mtmr2 (Phosphatidylinositol-3,5-bisphosphate 3-phosphatase MTMR2), Danio rerio

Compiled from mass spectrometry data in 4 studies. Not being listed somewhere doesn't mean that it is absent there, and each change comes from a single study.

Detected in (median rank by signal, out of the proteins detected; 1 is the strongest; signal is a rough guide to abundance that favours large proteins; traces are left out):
- PAC2 cells	rank 2400 of 6400 (1 study)
- larval trunk	rank 3500 of 6800 (1 study)
- ventricle	rank 3300 of 5000 (1 study)
- embryo	rank 5000 of 7700 (1 study)

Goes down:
- day 28 (late stationary phase) vs day 4 (early exponential phase) [zebrafish PAC2 embryonic cell line cultured cells]: 1.5× (n=3)
- day 18 (early stationary phase) vs day 7 (mid-exponential phase) [zebrafish PAC2 embryonic cell line cultured cells]: 1.5× (n=3)